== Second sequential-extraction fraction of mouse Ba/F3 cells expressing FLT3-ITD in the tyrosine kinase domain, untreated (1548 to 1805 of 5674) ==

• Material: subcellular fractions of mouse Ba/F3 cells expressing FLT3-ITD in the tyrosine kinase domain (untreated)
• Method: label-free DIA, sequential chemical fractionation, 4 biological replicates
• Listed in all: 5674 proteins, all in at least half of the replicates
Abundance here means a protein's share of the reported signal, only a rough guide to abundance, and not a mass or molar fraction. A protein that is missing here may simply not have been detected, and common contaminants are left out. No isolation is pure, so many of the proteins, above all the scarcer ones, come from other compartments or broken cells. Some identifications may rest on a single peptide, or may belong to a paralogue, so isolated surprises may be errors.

1548. DNA fragmentation factor subunit alpha (Dffa) [O54786]: 91 ppm, usual location: cytoplasm
1549. Trappc8: 91 ppm
1550. Mediator of RNA polymerase II transcription subunit 21 (Med21) [Q9CQ39]: 91 ppm, usual location: nucleus
1551. Rho GTPase-activating protein 26 (Arhgap26) [Q6ZQ82]: 91 ppm, usual location: cell junction and focal adhesion
1552. Arf-GAP domain and FG repeat-containing protein 1 (Agfg1) [Q8K2K6]: 91 ppm, usual location: nucleus and cytoplasmic vesicle
1553. Translation machinery-associated protein 16 (Tma16) [Q9CR02]: 91 ppm, usual location: nucleus
1554. Interferon-induced transmembrane protein 2 (Ifitm2) [Q99J93]: 91 ppm, usual location: cell membrane and lysosome
1555. Mediator of RNA polymerase II transcription subunit 25 (Med25) [Q8VCB2]: 91 ppm, usual location: nucleus
1556. E3 ubiquitin-protein ligase ZFP91 (Zfp91) [Q62511]: 91 ppm, usual location: nucleus
1557. Protein CREG1 (Creg1) [O88668]: 91 ppm, usual location: secreted
1558. Mediator of RNA polymerase II transcription subunit 8 (Med8) [Q9D7W5]: 90 ppm, usual location: nucleus
1559. Structural maintenance of chromosomes protein 5 (Smc5) [Q8CG46]: 90 ppm, usual location: nucleus and chromosome
1560. Zinc finger Ran-binding domain-containing protein 2 (Zranb2) [Q9R020]: 90 ppm, usual location: nucleus
1561. Alpha-taxilin (Txlna) [Q6PAM1]: 90 ppm
1562. Cap-specific mRNA (nucleoside-2'-O-)-methyltransferase 1 (Cmtr1) [Q9DBC3]: 90 ppm, usual location: nucleus
1563. Tyrosine-protein phosphatase non-receptor type 12 (Ptpn12) [P35831]: 90 ppm, usual location: cytoplasm and cell junction
1564. Calumenin (Calu) [O35887]: 90 ppm, usual location: endoplasmic reticulum and Golgi
1565. THO complex subunit 2 (Thoc2) [B1AZI6]: 90 ppm, usual location: nucleus and cytoplasm
1566. Neutrophil cytosol factor 2 (Ncf2) [O70145]: 89 ppm, usual location: cytoplasm
1567. Ubiquilin-4 (Ubqln4) [Q99NB8]: 89 ppm, usual location: nucleus and cytoplasm
1568. Cathepsin B (Ctsb) [P10605]: 89 ppm, usual location: lysosome and melanosome
1569. Protein FAM3C (Fam3c) [Q91VU0]: 89 ppm, usual location: secreted and cytoplasmic vesicle
1570. Runt-related transcription factor 3 (Runx3) [Q64131]: 89 ppm, usual location: nucleus and cytoplasm
1571. Calcium-binding protein 39-like (Cab39l) [Q9DB16]: 89 ppm
1572. Protein SON (Son) [Q9QX47]: 89 ppm, usual location: nucleus
1573. Zinc fingers and homeoboxes protein 1 (Zhx1) [P70121]: 89 ppm, usual location: nucleus
1574. General transcription and DNA repair factor IIH helicase/translocase subunit XPB (Ercc3) [P49135]: 89 ppm, usual location: nucleus
1575. UAP56-interacting factor (Fyttd1) [Q91Z49]: 89 ppm, usual location: nucleus and nucleoplasm
1576. 3-hydroxyisobutyrate dehydrogenase, mitochondrial (Hibadh) [Q99L13]: 89 ppm, usual location: mitochondrion
1577. Protein argonaute-2 (Ago2) [Q8CJG0]: 89 ppm, usual location: cytoplasm and p-body
1578. Interferon regulatory factor 2 (Irf2) [P23906]: 89 ppm, usual location: nucleus
1579. Ras GTPase-activating-like protein IQGAP1 (Iqgap1) [Q9JKF1]: 89 ppm, usual location: cell membrane and nucleus
1580. General transcription factor IIH subunit 4 (Gtf2h4) [O70422]: 89 ppm, usual location: nucleus
1581. pre-rRNA 2'-O-ribose RNA methyltransferase FTSJ3 (Ftsj3) [Q9DBE9]: 89 ppm, usual location: nucleus and nucleolus
1582. S-methyl-5'-thioadenosine phosphorylase (Mtap) [Q9CQ65]: 88 ppm, usual location: cytoplasm and nucleus
1583. Ornithine aminotransferase, mitochondrial (Oat) [P29758]: 88 ppm, usual location: mitochondrion
1584. Peptidyl-prolyl cis-trans isomerase-like 3 (Ppil3) [Q9D6L8]: 88 ppm
1585. FAS-associated factor 1 (Faf1) [P54731]: 88 ppm, usual location: nucleus
1586. Pinin (Pnn) [O35691]: 88 ppm, usual location: nucleus and cell junction
1587. Genetic suppressor element 1 (Gse1) [Q3U3C9]: 88 ppm
1588. Protein FAM98A (Fam98a) [Q3TJZ6]: 88 ppm
1589. Cullin-9 (Cul9) [Q80TT8]: 87 ppm, usual location: cytoplasm
1590. AP-1 complex subunit gamma-1 (Ap1g1) [P22892]: 87 ppm, usual location: Golgi and cytoplasmic vesicle
1591. Hars: 87 ppm
1592. X-ray repair cross-complementing protein 5 (Xrcc5) [P27641]: 87 ppm, usual location: nucleus and nucleolus
1593. COMM domain-containing protein 5 (Commd5) [Q8R395]: 87 ppm, usual location: nucleus and cytoplasm
1594. Anaphase-promoting complex subunit 2 (Anapc2) [Q8BZQ7]: 87 ppm
1595. Golgi reassembly-stacking protein 2 (Gorasp2) [Q99JX3]: 87 ppm, usual location: Golgi and endoplasmic reticulum
1596. Tetratricopeptide repeat protein 28 (Ttc28) [Q80XJ3]: 87 ppm, usual location: cytoplasm and cytoskeleton
1597. Disks large homolog 1 (Dlg1) [Q811D0]: 87 ppm, usual location: cell membrane and basolateral cell membrane
1598. Nuclear pore complex protein Nup153 (Nup153) [E9Q3G8]: 87 ppm, usual location: nucleus and nuclear pore complex
1599. Exosome complex component RRP41 (Exosc4) [Q921I9]: 87 ppm, usual location: cytoplasm and nucleus
1600. AP-2 complex subunit beta (Ap2b1) [Q9DBG3]: 87 ppm, usual location: cell membrane and membrane
1601. Serine/threonine-protein kinase PAK 2 (Pak2) [Q8CIN4]: 87 ppm, usual location: cytoplasm and nucleus
1602. Chromatin modification-related protein MEAF6 (Meaf6) [Q2VPQ9]: 87 ppm, usual location: nucleus and nucleolus
1603. Poly(A)-specific ribonuclease PARN (Parn) [Q8VDG3]: 87 ppm, usual location: nucleus and cytoplasm
1604. DNA-directed RNA polymerases I and III subunit RPAC2 (Polr1d) [P97304]: 87 ppm, usual location: nucleus and nucleolus
1605. 26S proteasome regulatory subunit 6B (Psmc4) [P54775]: 86 ppm, usual location: cytoplasm and nucleus
1606. THO complex subunit 6 homolog (Thoc6) [Q5U4D9]: 86 ppm, usual location: nucleus
1607. Oxysterol-binding protein 1 (Osbp) [Q3B7Z2]: 86 ppm, usual location: cytoplasm and cytosol
1608. Protein polybromo-1 (Pbrm1) [Q8BSQ9]: 86 ppm, usual location: nucleus
1609. Gamma-tubulin complex component 2 (Tubgcp2) [Q921G8]: 86 ppm, usual location: cytoplasm and cytoskeleton
1610. Glutaredoxin-related protein 5, mitochondrial (Glrx5) [Q80Y14]: 86 ppm, usual location: mitochondrion
1611. Vacuolar protein sorting-associated protein 11 homolog (Vps11) [Q91W86]: 86 ppm, usual location: late endosome membrane and lysosome
1612. Ras-related protein Rab-11B (Rab11b) [P46638]: 86 ppm, usual location: recycling endosome membrane and cytoplasmic vesicle
1613. Integrator complex subunit 11 (Ints11) [Q9CWS4]: 86 ppm, usual location: nucleus and cytoplasm
1614. Vesicle-associated membrane protein 5 (Vamp5) [Q9Z2P8]: 86 ppm, usual location: cell membrane and endomembrane system
1615. Transcription initiation factor TFIID subunit 9 (Taf9) [Q8VI33]: 86 ppm, usual location: nucleus
1616. Voltage-dependent R-type calcium channel subunit alpha-1E (Cacna1e) [Q61290]: 86 ppm, seen in 3 of 4, usual location: membrane
1617. OTU domain-containing protein 4 (Otud4) [B2RRE7]: 86 ppm, usual location: cytoplasm and nucleus
1618. Phospholipid-transporting ATPase ABCA1 (Abca1) [P41233]: 86 ppm, seen in 3 of 4, usual location: cell membrane and endosome
1619. Ras-related protein Rab-44 (Rab44) [Q8CB87]: 86 ppm, usual location: cell membrane
1620. General transcription factor 3C polypeptide 5 (Gtf3c5) [Q8R2T8]: 86 ppm, usual location: nucleus
1621. Nucleoside diphosphate kinase A (Nme1) [P15532]: 85 ppm, usual location: cytoplasm and nucleus
1622. Polyribonucleotide 5'-hydroxyl-kinase Clp1 (Clp1) [Q99LI9]: 85 ppm, usual location: nucleus
1623. DNA-directed RNA polymerase II subunit RPB2 (Polr2b) [Q8CFI7]: 85 ppm, usual location: nucleus
1624. Ferritin heavy chain (Fth1) [P09528]: 85 ppm, usual location: cytoplasm and cytoplasmic vesicle
1625. Transcriptional activator Myb (Myb) [P06876]: 85 ppm, usual location: nucleus
1626. Superoxide dismutase [Mn], mitochondrial (Sod2) [P09671]: 85 ppm, usual location: mitochondrion
1627. ATP-dependent DNA helicase Q5 (Recql5) [Q8VID5]: 85 ppm, usual location: nucleus and nucleoplasm
1628. E3 ubiquitin-protein ligase RBBP6 (Rbbp6) [P97868]: 85 ppm, usual location: nucleus and nucleolus
1629. Protein SEC13 homolog (Sec13) [Q9D1M0]: 85 ppm, usual location: cytoplasmic vesicle and copii-coated vesicle membrane
1630. Dynactin subunit 6 (Dctn6) [Q9WUB4]: 85 ppm, usual location: cytoplasm and cytoskeleton
1631. REST corepressor 2 (Rcor2) [Q8C796]: 85 ppm, usual location: nucleus
1632. General transcription factor IIH subunit 5 (Gtf2h5) [Q8K2X8]: 85 ppm, usual location: nucleus and cytoplasm
1633. Cyclic AMP-dependent transcription factor ATF-1 (Atf1) [P81269]: 85 ppm, usual location: nucleus
1634. 1-phosphatidylinositol 4,5-bisphosphate phosphodiesterase beta-3 (Plcb3) [P51432]: 85 ppm, usual location: cytoplasm and membrane
1635. COP9 signalosome complex subunit 7a (Cops7a) [Q9CZ04]: 85 ppm, usual location: cytoplasm and nucleus
1636. Syntaxin-12 (Stx12) [Q9ER00]: 84 ppm, usual location: endosome membrane and Golgi
1637. Exosome complex component RRP4 (Exosc2) [Q8VBV3]: 84 ppm, usual location: cytoplasm and nucleus
1638. Clustered mitochondria protein homolog (Cluh) [Q5SW19]: 84 ppm, usual location: cytoplasm and cytoplasmic granule
1639. Integrin beta-1 (Itgb1) [P09055]: 84 ppm, usual location: cell membrane and cell projection
1640. Docking protein 3 (Dok3) [Q9QZK7]: 84 ppm, usual location: cytoplasm and cell membrane
1641. SLAIN motif-containing protein 2 (Slain2) [Q8CI08]: 84 ppm, usual location: cytoplasm and cytoskeleton
1642. Ras-related C3 botulinum toxin substrate 1 (Rac1) [P63001]: 84 ppm, usual location: cell membrane and melanosome
1643. Ribosomal protein S6 kinase alpha-4 (Rps6ka4) [Q9Z2B9]: 84 ppm, usual location: nucleus
1644. 5'-3' exonuclease PLD4 (Pld4) [Q8BG07]: 84 ppm, usual location: endoplasmic reticulum and Golgi
1645. Inhibitor of growth protein 3 (Ing3) [Q8VEK6]: 84 ppm, usual location: nucleus
1646. Eukaryotic translation initiation factor 4 gamma 3 (Eif4g3) [Q80XI3]: 83 ppm
1647. Citrate synthase, mitochondrial (Cs) [Q9CZU6]: 83 ppm, usual location: mitochondrion
1648. Histone acetyltransferase KAT7 (Kat7) [Q5SVQ0]: 83 ppm, usual location: nucleus and chromosome
1649. Transcriptional activator protein Pur-alpha (Pura) [P42669]: 83 ppm, usual location: nucleus
1650. Succinyl-CoA:3-ketoacid coenzyme A transferase 1, mitochondrial (Oxct1) [Q9D0K2]: 83 ppm, usual location: mitochondrion
1651. Chromatin accessibility complex protein 1 (Chrac1) [Q9JKP8]: 83 ppm, usual location: nucleus
1652. Protein lin-7 homolog C (Lin7c) [O88952]: 83 ppm, usual location: cell membrane and basolateral cell membrane
1653. CCR4-NOT transcription complex subunit 7 (Cnot7) [Q60809]: 83 ppm, usual location: nucleus and cytoplasm
1654. Forkhead box protein K1 (Foxk1) [P42128]: 83 ppm, usual location: nucleus and cytoplasm
1655. Docking protein 2 (Dok2) [O70469]: 83 ppm
1656. Ras-related C3 botulinum toxin substrate 2 (Rac2) [Q05144]: 82 ppm, usual location: cytoplasm and membrane
1657. BMP-2-inducible protein kinase (Bmp2k) [Q91Z96]: 82 ppm, usual location: nucleus
1658. Large ribosomal subunit protein eL37 (Rpl37) [Q9D823]: 82 ppm, usual location: cytoplasm
1659. Meiosis regulator and mRNA stability factor 1 (Marf1) [Q8BJ34]: 82 ppm, usual location: peroxisome
1660. Multivesicular body subunit 12A (Mvb12a) [Q78HU3]: 82 ppm, usual location: cytoplasm and cytoskeleton
1661. Tripeptidyl-peptidase 2 (Tpp2) [Q64514]: 82 ppm, usual location: cytoplasm and nucleus
1662. MICAL-like protein 2 (Micall2) [Q3TN34]: 82 ppm, usual location: cell membrane and cell junction
1663. Histone chaperone ASF1B (Asf1b) [Q9DAP7]: 82 ppm, usual location: nucleus and cytoplasm
1664. STE20-like serine/threonine-protein kinase (Slk) [O54988]: 82 ppm, usual location: cytoplasm
1665. Iars: 82 ppm
1666. AP-1 complex subunit sigma-1A (Ap1s1) [P61967]: 82 ppm, usual location: Golgi and cytoplasmic vesicle membrane
1667. WD repeat-containing protein 55 (Wdr55) [Q9CX97]: 82 ppm, usual location: nucleus and nucleolus
1668. CCR4-NOT transcription complex subunit 9 (Cnot9) [Q9JKY0]: 81 ppm, usual location: nucleus and cytoplasm
1669. 26S proteasome non-ATPase regulatory subunit 13 (Psmd13) [Q9WVJ2]: 81 ppm
1670. Forkhead box protein K2 (Foxk2) [Q3UCQ1]: 81 ppm, usual location: nucleus and cytoplasm
1671. RNA polymerase-associated protein LEO1 (Leo1) [Q5XJE5]: 81 ppm, usual location: nucleus
1672. Lactoylglutathione lyase (Glo1) [Q9CPU0]: 81 ppm
1673. Transferrin receptor protein 1 (Tfrc) [Q62351]: 81 ppm, usual location: cell membrane and melanosome
1674. Sars: 81 ppm
1675. Glutathione reductase, mitochondrial (Gsr) [P47791]: 81 ppm, usual location: mitochondrion and cytoplasm
1676. Inner centromere protein (Incenp) [Q9WU62]: 81 ppm, seen in 3 of 4, usual location: chromosome and centromere
1677. Tyrosyl-DNA phosphodiesterase 1 (Tdp1) [Q8BJ37]: 81 ppm, usual location: nucleus and cytoplasm
1678. G patch domain-containing protein 11 (Gpatch11) [Q3UFS4]: 81 ppm, usual location: chromosome and centromere
1679. Apoptosis-enhancing nuclease (Aen) [Q9CZI9]: 81 ppm, usual location: nucleus and nucleolus
1680. Nuclear pore complex protein Nup93 (Nup93) [Q8BJ71]: 81 ppm, usual location: nucleus and nuclear pore complex
1681. Protein disulfide-isomerase A5 (Pdia5) [Q921X9]: 80 ppm, usual location: endoplasmic reticulum
1682. Guanine nucleotide-binding protein-like 3-like protein (Gnl3l) [Q6PGG6]: 80 ppm, usual location: nucleus and nucleolus
1683. Lysine-specific demethylase 9 (Rsbn1) [Q80T69]: 80 ppm, usual location: nucleus
1684. von Willebrand factor A domain-containing protein 5A (AW551984): 80 ppm
1685. Ribonuclease P protein subunit p30 (Rpp30) [O88796]: 80 ppm, usual location: nucleus and nucleolus
1686. 7SK snRNA methylphosphate capping enzyme (Mepce) [Q8K3A9]: 80 ppm, usual location: nucleus
1687. Nicotinamide phosphoribosyltransferase (Nampt) [Q99KQ4]: 80 ppm, usual location: nucleus and cytoplasm
1688. 26S proteasome non-ATPase regulatory subunit 6 (Psmd6) [Q99JI4]: 80 ppm
1689. Protein pelota homolog (Pelo) [Q80X73]: 80 ppm, usual location: cytoplasm
1690. F-box/LRR-repeat protein 19 (Fbxl19) [Q6PB97]: 80 ppm
1691. Zinc finger and BTB domain-containing protein 7A (Zbtb7a) [O88939]: 80 ppm, usual location: nucleus
1692. DNA polymerase epsilon subunit 4 (Pole4) [Q9CQ36]: 80 ppm, usual location: nucleus
1693. NAD-dependent malic enzyme, mitochondrial (Me2) [Q99KE1]: 79 ppm, usual location: mitochondrion
1694. Periodic tryptophan protein 1 homolog (Pwp1) [Q99LL5]: 79 ppm, usual location: nucleus and nucleolus
1695. Lars: 79 ppm
1696. HEAT repeat-containing protein 3 (Heatr3) [Q8BQM4]: 79 ppm
1697. La-related protein 7 (Larp7) [Q05CL8]: 79 ppm, usual location: nucleus and nucleoplasm
1698. Tyrosine-protein kinase BAZ1B (Baz1b) [Q9Z277]: 79 ppm, usual location: nucleus
1699. Zinc finger protein Gfi-1b (Gfi1b) [O70237]: 79 ppm, usual location: nucleus
1700. Dihydrolipoyl dehydrogenase, mitochondrial (Dld) [O08749]: 79 ppm, usual location: mitochondrion and nucleus
1701. EEF1AKNMT: 79 ppm
1702. Rtfdc1: 79 ppm
1703. Crk-like protein (Crkl) [P47941]: 79 ppm
1704. Ras-related protein Rab-18 (Rab18) [P35293]: 79 ppm, usual location: endoplasmic reticulum and Golgi
1705. V-type proton ATPase subunit B, brain isoform (Atp6v1b2) [P62814]: 79 ppm, usual location: apical cell membrane and melanosome
1706. Nuclear factor of activated T-cells, cytoplasmic 1 (Nfatc1) [O88942]: 79 ppm, usual location: cytoplasm and nucleus
1707. Cytotoxic granule associated RNA binding protein TIA1 (Tia1) [P52912]: 79 ppm, usual location: nucleus and cytoplasm
1708. Exocyst complex component 2 (Exoc2) [Q9D4H1]: 79 ppm, usual location: midbody and midbody ring
1709. Aurora kinase A (Aurka) [P97477]: 79 ppm, usual location: cytoplasm and cytoskeleton
1710. Caspase-3 (Casp3) [P70677]: 79 ppm, usual location: cytoplasm
1711. Stefin-1 (Stfa1) [P35175]: 79 ppm, usual location: cytoplasm
1712. LIM domain kinase 2 (Limk2) [O54785]: 78 ppm, usual location: cytoplasm and cytoskeleton
1713. Zinc finger protein 148 (Znf148) [Q61624]: 78 ppm, usual location: nucleus
1714. Mllt1: 78 ppm
1715. Beta-glucuronidase (Gusb) [P12265]: 78 ppm, usual location: lysosome and endoplasmic reticulum
1716. Tetratricopeptide repeat protein 1 (Ttc1) [Q91Z38]: 78 ppm
1717. Nuclear transport factor 2 (Nutf2) [P61971]: 78 ppm, usual location: cytoplasm and cytosol
1718. N-alpha-acetyltransferase 10 (Naa10) [Q9QY36]: 78 ppm, usual location: cytoplasm and nucleus
1719. Wdr36: 78 ppm
1720. Exosome complex component RRP45 (Exosc9) [Q9JHI7]: 78 ppm, usual location: cytoplasm and nucleus
1721. Glucocorticoid modulatory element-binding protein 2 (Gmeb2) [P58929]: 78 ppm, usual location: nucleus and cytoplasm
1722. Erythroid transcription factor (Gata1) [P17679]: 78 ppm, usual location: nucleus
1723. Cathepsin Z (Ctsz) [Q9WUU7]: 78 ppm, usual location: lysosome
1724. DNA damage-binding protein 2 (Ddb2) [Q99J79]: 78 ppm, usual location: nucleus and chromosome
1725. Lysine-specific demethylase 3B (Kdm3b) [Q6ZPY7]: 77 ppm, usual location: nucleus
1726. Vasculin (Gpbp1) [Q6NXH3]: 77 ppm, seen in 2 of 4, usual location: nucleus
1727. Ribosome quality control complex subunit NEMF (Nemf) [Q8CCP0]: 77 ppm, usual location: cytoplasm and cytosol
1728. Peptidyl-prolyl cis-trans isomerase FKBP5 (Fkbp5) [Q64378]: 77 ppm, usual location: cytoplasm and nucleus
1729. Protein IWS1 homolog (Iws1) [Q8C1D8]: 77 ppm, usual location: nucleus
1730. Ral GTPase-activating protein subunit beta (Ralgapb) [Q8BQZ4]: 77 ppm
1731. Telomeric repeat-binding factor 2-interacting protein 1 (Terf2ip) [Q91VL8]: 77 ppm, usual location: nucleus and cytoplasm
1732. Nuclear cap-binding protein subunit 3 (Ncbp3) [Q8BZR9]: 77 ppm, usual location: nucleus and cytoplasm
1733. Alpha-2-macroglobulin receptor-associated protein (Lrpap1) [P55302]: 76 ppm, usual location: rough endoplasmic reticulum lumen and endoplasmic reticulum
1734. A-kinase anchor protein 1, mitochondrial (Akap1) [O08715]: 76 ppm, usual location: mitochondrion and endoplasmic reticulum
1735. MAX gene-associated protein (Mga) [A2AWL7]: 76 ppm, usual location: nucleus
1736. Translation initiation factor eIF2B subunit delta (Eif2b4) [Q61749]: 76 ppm, usual location: cytoplasm and cytosol
1737. ADP-ribosylation factor-like protein 8B (Arl8b) [Q9CQW2]: 76 ppm, usual location: late endosome membrane and lysosome
1738. Transcriptional adapter 3 (Tada3) [Q8R0L9]: 76 ppm, usual location: nucleus
1739. Prothymosin alpha (Ptma) [P26350]: 76 ppm, usual location: nucleus
1740. Glutaredoxin-3 (Glrx3) [Q9CQM9]: 76 ppm, usual location: cytoplasm and cytosol
1741. WD repeat-containing protein 37 (Wdr37) [Q8CBE3]: 76 ppm, usual location: cytoplasm and nucleus
1742. Fucose-1-phosphate guanylyltransferase (Fpgt) [G5E8F4]: 76 ppm, seen in 3 of 4, usual location: cytoplasm
1743. Interferon-inducible protein AIM2 (Aim2) [Q91VJ1]: 76 ppm, usual location: cytoplasm and inflammasome
1744. WD repeat-containing protein 18 (Wdr18) [Q4VBE8]: 76 ppm, usual location: nucleus and nucleolus
1745. Proline-serine-threonine phosphatase-interacting protein 1 (Pstpip1) [P97814]: 75 ppm, usual location: cytoplasm and perinuclear region
1746. Craniofacial development protein 1 (Cfdp1) [O88271]: 75 ppm, usual location: chromosome and centromere
1747. Retinoblastoma-associated protein (Rb1) [P13405]: 75 ppm, usual location: nucleus and cytoplasm
1748. G2/mitotic-specific cyclin-B2 (Ccnb2) [P30276]: 75 ppm
1749. Small glutamine-rich tetratricopeptide repeat-containing protein alpha (Sgta) [Q8BJU0]: 75 ppm, usual location: cytoplasm and nucleus
1750. STAGA complex 65 subunit gamma (Supt7l) [Q9CZV5]: 75 ppm, usual location: nucleus
1751. Small EDRK-rich factor 2 (Serf2) [P84102]: 75 ppm
1752. Pumilio homolog 3 (Pum3) [Q8BKS9]: 75 ppm, usual location: nucleus and nucleolus
1753. Splicing factor, suppressor of white-apricot homolog (Sfswap) [Q3USH5]: 75 ppm, usual location: nucleus
1754. PDZ and LIM domain protein 2 (Pdlim2) [Q8R1G6]: 75 ppm, usual location: cytoplasm and cytoskeleton
1755. Sepiapterin reductase (Spr) [Q64105]: 75 ppm, usual location: cytoplasm
1756. Mitochondrial fission 1 protein (Fis1) [Q9CQ92]: 75 ppm, usual location: mitochondrion and peroxisome
1757. Actin-related protein 10 (Actr10) [Q9QZB7]: 75 ppm, usual location: cytoplasm and cytoskeleton
1758. Histone acetyltransferase p300 (Ep300) [B2RWS6]: 75 ppm, usual location: cytoplasm and nucleus
1759. SRSF protein kinase 1 (Srpk1) [O70551]: 74 ppm, usual location: cytoplasm and nucleus
1760. Sorting nexin-17 (Snx17) [Q8BVL3]: 74 ppm, usual location: cytoplasm and early endosome
1761. NAD-dependent protein deacylase sirtuin-6 (Sirt6) [P59941]: 74 ppm, usual location: nucleus and chromosome
1762. La-related protein 4 (Larp4) [Q8BWW4]: 74 ppm, usual location: cytoplasm and stress granule
1763. Tubulin-specific chaperone A (Tbca) [P48428]: 74 ppm, usual location: cytoplasm and cytoskeleton
1764. Hippocalcin-like protein 1 (Hpcal1) [P62748]: 74 ppm, usual location: membrane
1765. Neutrophil cytosol factor 4 (Ncf4) [P97369]: 74 ppm, usual location: cytoplasm and cytosol
1766. Transmembrane protein 161B (Tmem161b) [Q8C2L6]: 74 ppm, usual location: cell membrane
1767. Enhancer of mRNA-decapping protein 3 (Edc3) [Q8K2D3]: 74 ppm, usual location: cytoplasm and p-body
1768. Probable ATP-dependent RNA helicase DDX49 (Ddx49) [Q4FZF3]: 74 ppm, usual location: nucleus and nucleolus
1769. Ras-related protein Rab-2A (Rab2a) [P53994]: 74 ppm, usual location: endoplasmic reticulum and melanosome
1770. Serine/threonine-protein phosphatase 4 catalytic subunit (Ppp4c) [P97470]: 74 ppm, usual location: cytoplasm and nucleus
1771. YY1-associated factor 2 (Yaf2) [Q99LW6]: 74 ppm, usual location: nucleus
1772. Nuclear pore glycoprotein p62 (Nup62) [Q63850]: 73 ppm, usual location: nucleus and nuclear pore complex
1773. Spliceosome associated factor 3, U4/U6 recycling protein (Sart3) [Q9JLI8]: 73 ppm, usual location: nucleus and nucleoplasm
1774. cAMP-regulated phosphoprotein 19 (Arpp19) [P56212]: 73 ppm, usual location: cytoplasm
1775. Retinoic acid receptor RXR-beta (Rxrb) [P28704]: 73 ppm, usual location: nucleus and cytoplasm
1776. Polycomb group RING finger protein 5 (Pcgf5) [Q3UK78]: 73 ppm, usual location: nucleus and nucleoplasm
1777. Ragulator complex protein LAMTOR5 (Lamtor5) [Q9D1L9]: 73 ppm, usual location: lysosome and cytoplasm
1778. Transcription factor Dp-1 (Tfdp1) [Q08639]: 73 ppm, usual location: nucleus and cytoplasm
1779. E3 ubiquitin-protein ligase SHPRH (Shprh) [Q7TPQ3]: 73 ppm
1780. Disco-interacting protein 2 homolog B (Dip2b) [Q3UH60]: 73 ppm, usual location: cell projection and dendrite
1781. Tmed7: 73 ppm
1782. Periodic tryptophan protein 2 homolog (Pwp2) [Q8BU03]: 73 ppm, usual location: nucleus and nucleolus
1783. Golgi phosphoprotein 3 (Golph3) [Q9CRA5]: 73 ppm, usual location: Golgi and mitochondrion
1784. Beta-arrestin-1 (Arrb1) [Q8BWG8]: 73 ppm, usual location: cytoplasm and nucleus
1785. Guanine nucleotide-binding protein G(i) subunit alpha-3 (Gnai3) [Q9DC51]: 73 ppm, usual location: cytoplasm and cell membrane
1786. Protein lin-9 homolog (Lin9) [Q8C735]: 73 ppm, usual location: nucleus and nucleoplasm
1787. Transducin beta-like protein 3 (Tbl3) [Q8C4J7]: 73 ppm, usual location: nucleus and nucleolus
1788. DNA replication ATP-dependent helicase/nuclease DNA2 (Dna2) [Q6ZQJ5]: 73 ppm, usual location: nucleus and mitochondrion
1789. COMM domain-containing protein 6 (Commd6) [Q3V4B5]: 73 ppm, usual location: nucleus and cytoplasm
1790. Myc-associated zinc finger protein (Maz) [P56671]: 73 ppm, usual location: nucleus
1791. Phosphatidylinositol 5-phosphate 4-kinase type-2 alpha (Pip4k2a) [O70172]: 73 ppm, usual location: cell membrane and nucleus
1792. Tumor susceptibility gene 101 protein (Tsg101) [Q61187]: 73 ppm, usual location: cytoplasm and early endosome membrane
1793. Mucin-13 (Muc13) [P19467]: 73 ppm, usual location: cell membrane and secreted
1794. Coiled-coil domain-containing protein 25 (Ccdc25) [Q78PG9]: 73 ppm, usual location: cell membrane and endomembrane system
1795. Formin-like protein 1 (Fmnl1) [Q9JL26]: 72 ppm, usual location: cytoplasm and cell membrane
1796. E3 ubiquitin-protein ligase Rnf220 (Rnf220) [Q6PDX6]: 72 ppm, usual location: cytoplasm and nucleus
1797. Drebrin-like protein (Dbnl) [Q62418]: 72 ppm, usual location: cytoplasm and cytoskeleton
1798. Exosome complex component CSL4 (Exosc1) [Q9DAA6]: 72 ppm, usual location: nucleus and nucleolus
1799. Serine/threonine-protein kinase Nek7 (Nek7) [Q9ES74]: 72 ppm, usual location: nucleus and cytoplasm
1800. Lysosomal protective protein (Ctsa) [P16675]: 72 ppm, usual location: lysosome
1801. Runt-related transcription factor 2 (Runx2) [Q08775]: 72 ppm, usual location: nucleus and cytoplasm
1802. Zinc finger MYM-type protein 2 (Zmym2) [Q9CU65]: 72 ppm, usual location: nucleus
1803. Glucose-6-phosphate 1-dehydrogenase X (G6pdx) [Q00612]: 72 ppm, usual location: cytoplasm and cytosol
1804. Menin (Men1) [O88559]: 72 ppm, usual location: nucleus
1805. 26S proteasome non-ATPase regulatory subunit 2 (Psmd2) [Q8VDM4]: 72 ppm